SAUSA300_0014 – Cyclic-di-AMP phosphodiesterase in Staphylococcus aureus [A0A0H2XJV8]

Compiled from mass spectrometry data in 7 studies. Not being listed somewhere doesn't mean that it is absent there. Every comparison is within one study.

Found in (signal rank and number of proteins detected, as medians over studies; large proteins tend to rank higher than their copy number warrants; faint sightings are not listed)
  cultured cells | rank 600 of 1400 (6 studies, 290 to 900)

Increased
  6 µM L15 (5 h) vs DMSO — Staphylococcus aureus USA300 Lac (JE2) cells — 1.9× (n=4)
  growth on bovine serum vs growth on BHI — Staphylococcus aureus JE2 (MRSA) cultures grown on agar — 5.5× (n=5)
  growth in milk vs growth on BHI — Staphylococcus aureus JE2 (MRSA) cultures grown on agar — 2.7× (n=5)

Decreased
  growth in milk vs growth on bovine serum — Staphylococcus aureus JE2 (MRSA) cultures grown on agar — 1.9× (n=5)